# Liver metabolite changes in mice after repeated low-dose carbon tetrachloride

Mice received intraperitoneal injections of 1% carbon tetrachloride (CCl4) in olive oil three times a week and were compared with mice given olive oil alone. CCl4 is activated in hepatocytes by cytochrome P450 2E1 into a radical that causes liver cell death, and repeated dosing models chronic liver injury. Livers were collected 24 h after the last injection, so the chronic regimen also includes the effects of a recent dose. Polar metabolites were measured by targeted negative-mode LC-MS/MS.

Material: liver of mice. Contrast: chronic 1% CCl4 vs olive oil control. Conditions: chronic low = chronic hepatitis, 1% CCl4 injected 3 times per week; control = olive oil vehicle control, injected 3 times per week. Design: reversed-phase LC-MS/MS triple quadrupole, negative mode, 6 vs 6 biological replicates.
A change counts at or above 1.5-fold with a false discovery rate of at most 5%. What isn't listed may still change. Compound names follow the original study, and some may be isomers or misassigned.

Of 27 compounds tested, 5 were higher and 4 lower in “chronic low” than in “control”.

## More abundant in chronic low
* Citraconic acid: 4.4×, 6/6 agree
* Malic acid: 1.9×, 6/6 agree
* Glutaric acid: 1.8×, 6/6 agree
* Isocitric acid: 1.7×, 6/6 agree
* Glucose 6-phosphate: 1.6×, 6/6 agree

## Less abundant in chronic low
* Tauroursodeoxycholic acid: 2.4×, 6/6 agree
* Taurochenodeoxycholic acid: 2.3×, 6/6 agree
* Taurodeoxycholic acid: 2.3×, 6/6 agree
* Gluconic acid: 1.5×, 6/6 agree

Three taurine-conjugated bile acids each fall more than twofold. The TCA-cycle intermediates malate and isocitrate rise, as does glucose 6-phosphate. Citraconic acid rises most, about fourfold; it is an isomer of itaconic acid, and isomers like these can be difficult to separate.